## Pantothenate synthetase (panC) in Bacillus subtilis [P52998]

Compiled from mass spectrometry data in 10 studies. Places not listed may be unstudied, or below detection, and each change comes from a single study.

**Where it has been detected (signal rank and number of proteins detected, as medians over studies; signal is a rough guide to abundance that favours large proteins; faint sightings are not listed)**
* cultured cells | rank 470 of 1700 (6 studies, 340 to 740)
* pellicle biofilm | rank 680 of 2500 (1 study)
* spores and germinating cells | rank 600 of 1500 (1 study)
* spores | rank 740 of 1500 (2 studies, 660 to 820)

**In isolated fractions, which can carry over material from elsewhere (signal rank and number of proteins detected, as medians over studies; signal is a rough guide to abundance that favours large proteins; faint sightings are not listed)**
* cultured cells, soluble fraction | rank 320 of 1700 (1 study)

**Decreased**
* transition phase vs late exponential phase, wild type, in Bacillus subtilis 168 cells grown in LB: 1.7× (n=4)